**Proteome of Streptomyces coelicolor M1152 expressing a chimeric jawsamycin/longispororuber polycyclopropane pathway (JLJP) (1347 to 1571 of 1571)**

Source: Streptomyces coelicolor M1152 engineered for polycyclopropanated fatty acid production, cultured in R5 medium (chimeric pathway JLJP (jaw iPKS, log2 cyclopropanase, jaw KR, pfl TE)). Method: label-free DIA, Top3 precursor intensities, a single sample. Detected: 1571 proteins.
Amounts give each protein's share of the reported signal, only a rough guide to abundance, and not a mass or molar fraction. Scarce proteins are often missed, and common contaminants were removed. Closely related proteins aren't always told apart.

1347. SCO5006 – Putative septum site-determining protein; 43 ppm
1348. SCO3988 – Uncharacterized protein; 42 ppm
1349. SCO5905 – Putative membrane protein SCO5905; 42 ppm
1350. rsmI – Ribosomal RNA small subunit methyltransferase I; 42 ppm
1351. SCO2763 – ABC transporter protein, ATP-binding component; 42 ppm
1352. SCO0396 – Uncharacterized protein; 42 ppm
1353. SCO4009 – Putative bifunctional protein (Histidine kinase and regulator); 41 ppm
1354. SCO3187 – Uncharacterized protein; 41 ppm
1355. SCO4108 – Probable peptidase; 41 ppm
1356. SCO2449 – Uncharacterized protein; 41 ppm
1357. SCO4508 – Putative cell division-related protein; 41 ppm
1358. SCO5069 – Putative oxidoreductase; 41 ppm
1359. SCO7358 – Uncharacterized protein; 40 ppm
1360. SCO1192 – Uncharacterized protein; 40 ppm
1361. SCO2923 – Putative membrane protein; 40 ppm
1362. SCO0357 – Probable GntR-family regulator (Putative secreted protein); 40 ppm
1363. SCO1652 – Uncharacterized protein; 39 ppm
1364. SCO1209 – Putative acyl-CoA dehydrogenase; 39 ppm
1365. SCO1808 – Putative phosphoserine phosphatase; 39 ppm
1366. SCO6446 – Uncharacterized protein; 39 ppm
1367. SCO1767 – Putative DNA hydrolase; 39 ppm
1368. SCO1657 – Putative methionine synthase; 39 ppm
1369. eno2 – Enolase 2; 38 ppm
1370. SCO0846 – Uncharacterized protein; 38 ppm
1371. SCO5728 – Putative secreted protein; 38 ppm
1372. SCO1714 – Putative secreted protein; 38 ppm
1373. SCO4516 – Uncharacterized protein; 38 ppm
1374. cobB2 – NAD-dependent protein deacetylase 2; 38 ppm
1375. SCO7657 – Putative secreted protein; 38 ppm
1376. SCO4675 – Uncharacterized protein; 38 ppm
1377. SCO3608 – Uncharacterized protein; 38 ppm
1378. leuD – 3-isopropylmalate dehydratase small subunit; 38 ppm
1379. SCO6052 – Putative membrane protein; 37 ppm
1380. SCO2520 – Putative membrane protein; 37 ppm
1381. SCO6626 – Uncharacterized protein; 37 ppm
1382. SCO3895 – Putative membrane protein; 37 ppm
1383. SCO2216 – Putative two-component system response regulator; 37 ppm
1384. SCO6019 – Uncharacterized protein; 37 ppm
1385. SCO3573 – Uncharacterized protein; 36 ppm
1386. SCO7269 – Uncharacterized protein; 36 ppm
1387. SCO3761 – Uncharacterized protein; 36 ppm
1388. SCO4945 – Putative dehydrogenase; 36 ppm
1389. rex – Redox-sensing transcriptional repressor Rex; 36 ppm
1390. nuoL – NADH-quinone oxidoreductase subunit L; 36 ppm
1391. SCO4911 – Putative bifunctional protein; 36 ppm
1392. rpoZ – DNA-directed RNA polymerase subunit omega; 36 ppm
1393. SCO5023 – Putative secreted protein; 35 ppm
1394. xyoA – Probable xylitol oxidase; 35 ppm
1395. SCO6340 – Uncharacterized protein; 35 ppm
1396. SCO2401 – Putative dehydratase; 35 ppm
1397. SCO1167 – Putative helicase; 35 ppm
1398. pyrD – Dihydroorotate dehydrogenase (quinone); 34 ppm
1399. gpsA – Glycerol-3-phosphate dehydrogenase; 34 ppm
1400. ruvA – Holliday junction ATP-dependent DNA helicase RuvA; 34 ppm
1401. SCO7766 – Uncharacterized protein; 34 ppm
1402. SCO6109 – Putative secreted hydrolase; 34 ppm
1403. leuB – 3-isopropylmalate dehydrogenase; 34 ppm
1404. SCO6124 – Uncharacterized protein; 34 ppm
1405. SCO2538 – Uncharacterized protein; 34 ppm
1406. uppS2 – Isoprenyl transferase 2; 34 ppm
1407. glnE – Glutamate-ammonia-ligase adenylyltransferase; 33 ppm
1408. SCO1731 – Uncharacterized protein; 33 ppm
1409. SCO3298 – Putative oxidoreductase; 33 ppm
1410. SCO1168 – Uncharacterized protein; 33 ppm
1411. nuoF – NADH-quinone oxidoreductase subunit F; 33 ppm
1412. SCO5550 – Putative transcriptional regulator; 33 ppm
1413. pfkA3 – ATP-dependent 6-phosphofructokinase 3; 33 ppm
1414. SCO0858 – Uncharacterized protein; 33 ppm
1415. SCO1612 – Putative aldehyde dehydrogenase; 32 ppm
1416. SCO3807 – Putative hydrolase; 32 ppm
1417. SCO1529 – Putative membrane protein; 32 ppm
1418. SCO6776 – Uncharacterized protein; 32 ppm
1419. SCO6092 – Uncharacterized protein; 32 ppm
1420. SCO5847 – Transcriptional regulator; 31 ppm
1421. hpd – 4-hydroxyphenylpyruvate dioxygenase; 31 ppm
1422. SCO7617 – Uncharacterized protein; 31 ppm
1423. cysC – Adenylyl-sulfate kinase; 31 ppm
1424. SCO6449 – Putative dehydrogenase; 31 ppm
1425. SCO3337 – Pyrroline-5-carboxylate reductase; 31 ppm
1426. SCO0498 – Putative peptide monooxygenase; 31 ppm
1427. SCO1571 – Uncharacterized protein; 31 ppm
1428. SCO5493 – Uncharacterized protein; 30 ppm
1429. SCO1134 – Putative oxidoreductase, iron-sulphur binding subunit; 30 ppm
1430. SCO1294 – Putative cystathionine gamma-synthase; 30 ppm
1431. SCO1087 – Putative aldolase; 30 ppm
1432. SCO7356 – Oxidoreductase; 30 ppm
1433. SCO4972 – Putative dehydrogenase; 30 ppm
1434. SCO3865 – Uncharacterized protein; 29 ppm
1435. SCO0203 – Putative two-component sensor; 29 ppm
1436. SCO5258 – ATP-binding protein; 29 ppm
1437. SCO3894 – Putative transmembrane protein; 29 ppm
1438. murQ – N-acetylmuramic acid 6-phosphate etherase; 29 ppm
1439. aroK – Shikimate kinase; 28 ppm
1440. SCO6028 – Putative ribonuclease; 28 ppm
1441. SCO4952 – Putative tetR-family transcriptional regulator; 28 ppm
1442. SCO2769 – Putative acetolactate synthase; 28 ppm
1443. SCO5545 – Uncharacterized protein; 28 ppm
1444. SCO5844 – Uncharacterized protein; 28 ppm
1445. sigH – RNA polymerase sigma factor; 28 ppm
1446. lipB – Octanoyltransferase; 27 ppm
1447. SCO4805 – Uncharacterized protein; 27 ppm
1448. SCO2267 – Probable heme oxygenase; 27 ppm
1449. SCO6968 – Probable long-chain-fatty-acid-CoA ligase; 27 ppm
1450. SCO0222 – Putative acetyltransferase; 27 ppm
1451. SCO5100 – Putative gntR-family regulatory protein; 27 ppm
1452. SCO4088 – Uncharacterized protein; 27 ppm
1453. nth – Endonuclease III; 27 ppm
1454. SCO6631 – Putative membrane protein; 27 ppm
1455. hutH – Histidine ammonia-lyase; 26 ppm
1456. acpS – Holo-[acyl-carrier-protein] synthase; 26 ppm
1457. SCO4566 – NuoE, NADH dehydrogenase subunit; 25 ppm
1458. SCO6627 – Uncharacterized protein; 25 ppm
1459. SCO2301 – Putative GTP cyclohydrolase 1 type 2; 25 ppm
1460. SCO6098 – Sulfate adenylyltransferase; 25 ppm
1461. SCO4546 – Putative lipoprotein; 25 ppm
1462. SCO7319 – Putative oxidoreductase; 25 ppm
1463. SCO5151 – Uncharacterized protein; 25 ppm
1464. SCO6982 – Uncharacterized protein; 25 ppm
1465. SCO2463 – Putative ABC transporter; 25 ppm
1466. SCO4321 – Uncharacterized protein; 24 ppm
1467. SCO4764 – Putative dehydrogenase; 24 ppm
1468. SCO6062 – Putative ABC transporter ATP-binding subunit; 24 ppm
1469. SCO4180 – Putative iron uptake regulatory protein; 24 ppm
1470. tdh – L-threonine 3-dehydrogenase; 24 ppm
1471. SCO4313 – Putative regulatory protein; 23 ppm
1472. SCO5140 – Uncharacterized protein; 23 ppm
1473. SCO3328 – Uncharacterized protein; 23 ppm
1474. ppk – Polyphosphate kinase; 23 ppm
1475. hrcA – Heat-inducible transcription repressor HrcA; 23 ppm
1476. SCO1361 – Uncharacterized protein; 22 ppm
1477. SCO4776 – Putative serine/threonine protein kinase; 22 ppm
1478. SCO3033 – Putative integral membrane regulatory protein; 21 ppm
1479. SCO7630 – Putative isomerase; 21 ppm
1480. SCO7469 – Phenylacetate-coenzyme A ligase; 21 ppm
1481. SCO5613 – Uncharacterized protein; 21 ppm
1482. SCO4832 – Putative glycine betaine-binding lipoprotein; 21 ppm
1483. SCO6804 – Uncharacterized protein; 20 ppm
1484. SCO5449 – Putative ABC transporter; 20 ppm
1485. SCO0495 – Putative iron-siderophore ABC-transporter ATP-binding protein; 20 ppm
1486. SCO1112 – Putative oxidoreductase; 20 ppm
1487. SCO6006 – Probable transmembrane transport protein; 20 ppm
1488. SCO5651 – Uncharacterized protein; 20 ppm
1489. SCO1701 – Putative acyl-CoA dehydrogenase; 19 ppm
1490. SCO2934 – Putative secreted protein; 19 ppm
1491. SCO5941 – Aminotransferase; 19 ppm
1492. SCO2321 – Putative secreted protein; 19 ppm
1493. tuf3 – Elongation factor Tu-3; 19 ppm
1494. nuoN – NADH-quinone oxidoreductase subunit N; 19 ppm
1495. SCO2123 – Putative esterase/lipase; 19 ppm
1496. SCO3028 – Phosphomannomutase; 18 ppm
1497. SCO0526 – Possible oxidoreductase; 18 ppm
1498. SCO1080 – Uncharacterized protein; 18 ppm
1499. SCO6416 – Putative oxidoreductase; 18 ppm
1500. SCO3083 – Putative integral membrane protein; 18 ppm
1501. SCO4765 – Uncharacterized protein; 18 ppm
1502. SCO5451 – Putative ABC transporter; 17 ppm
1503. SCO4286 – Putative solute-binding protein (Putative secreted protein); 17 ppm
1504. SCO1223 – Ornithine aminotransferase; 17 ppm
1505. SCO3353 – Uncharacterized protein; 16 ppm
1506. SCO3091 – Cyclopropane-fatty-acyl-phospholipid synthase; 16 ppm
1507. SCO5566 – Putative ATP-dependent DNA helicase; 16 ppm
1508. SCO7475 – Putative phenylacetic acid degradation NADH oxidoreductase PaaE; 15 ppm
1509. SCO2204 – Uncharacterized protein; 15 ppm
1510. dnaE – DNA polymerase III subunit alpha; 15 ppm
1511. SCO7473 – Putative phenylacetic acid degradation protein PaaC; 15 ppm
1512. SCO3433 – Uncharacterized protein; 15 ppm
1513. SCO3110 – Putative ABC transport system integral membrane protein; 15 ppm
1514. proB – Glutamate 5-kinase; 15 ppm
1515. SCO5408 – Uncharacterized protein; 14 ppm
1516. SCO1407 – Uncharacterized protein; 14 ppm
1517. SCO3545 – Putative transferase; 14 ppm
1518. SCO5508 – Putative oxidoreductase; 14 ppm
1519. SCO2386 – Uncharacterized protein; 14 ppm
1520. SCO4899 – Uncharacterized protein; 14 ppm
1521. SCO3764 – Putative integral membrane protein; 14 ppm
1522. SCO0405 – Uncharacterized protein; 14 ppm
1523. SCO1856 – Putative precorrin-6Y C5,15-methyltransferase; 14 ppm
1524. SCO3901 – Putative secreted penicillin-binding protein; 14 ppm
1525. SCO7147 – Putative ketoreductase; 14 ppm
1526. pepP2 – Xaa-Pro aminopeptidase 2; 13 ppm
1527. SCO4402 – Uncharacterized protein; 13 ppm
1528. SCO0839 – Putative membrane protein SCO0839; 13 ppm
1529. SCO4113 – Uncharacterized protein; 13 ppm
1530. SCO1566 – Putative acyltransferase; 13 ppm
1531. SCO5533 – Uncharacterized protein; 13 ppm
1532. SCO7730 – Uncharacterized protein; 13 ppm
1533. SCO1228 – Putative acyltransferase; 13 ppm
1534. SCO6164 – Uncharacterized protein; 13 ppm
1535. hutU – Urocanate hydratase; 13 ppm
1536. SCO2761 – Putative secreted tripeptidyl aminopeptidase; 12 ppm
1537. SCO5256 – Uncharacterized protein; 12 ppm
1538. SCO3060 – N5-carboxyaminoimidazole ribonucleotide synthase; 12 ppm
1539. SCO1086 – Uncharacterized protein; 11 ppm
1540. SCO4397 – Putative ABC transport system ATP-binding protein; 11 ppm
1541. SCO4835 – Alkyl hydroperoxide reductase AhpD; 11 ppm
1542. SCO4971 – Putative dehydrogenase; 11 ppm
1543. SCO3302 – Putative integral membrane protein; 11 ppm
1544. SCO2914 – Putative amino acid permease; 10 ppm
1545. SCO3897 – Uncharacterized protein; 10 ppm
1546. afsR – Regulatory protein AfsR; 9.7 ppm
1547. hmgA – Homogentisate 1,2-dioxygenase; 9.7 ppm
1548. SCO4168 – Putative oxidoreductase; 9.6 ppm
1549. SCO3611 – Putative membrane protein; 9.5 ppm
1550. SCO2610 – Cell shape-determining protein MreC; 9.4 ppm
1551. SCO0923 – Putative reductase flavoprotein subunit; 9.3 ppm
1552. SCO1997 – Uncharacterized protein; 9.1 ppm
1553. SCO0863 – Putative integral membrane protein; 8.7 ppm
1554. SCO4507 – Putative serine/threonine protein kinase; 8.3 ppm
1555. SCO2882 – Putative conserved ATP/GTP-binding protein; 8.2 ppm
1556. SCO5392 – Putative ABC transporter integral membrane subunit; 8 ppm
1557. SCO7297 – Histidine kinase; 7.5 ppm
1558. SCO3115 – Uncharacterized protein; 7 ppm
1559. hisC – Histidinol-phosphate aminotransferase; 6.6 ppm
1560. SCO4574 – NuoM, NADH dehydrogenase subunit; 6.3 ppm
1561. SCO3097 – Putative secreted protein; 6 ppm
1562. SCO4976 – Uncharacterized protein; 6 ppm
1563. SCO6162 – Putative two-component system response regulator; 5.6 ppm
1564. SCO4587 – Uncharacterized protein; 5.2 ppm
1565. folE – GTP cyclohydrolase 1; 5.2 ppm
1566. relA – GTP pyrophosphokinase; 5 ppm
1567. SCO4403 – Putative formyltetrahydrofolate deformylase; 4.8 ppm
1568. SCO5864 – Uncharacterized protein; 4.8 ppm
1569. SCO5229 – Putative permease; 4.7 ppm
1570. SCO3421 – Uncharacterized protein; 4.4 ppm
1571. SCO1450 – Putative uracyl permease; 3 ppm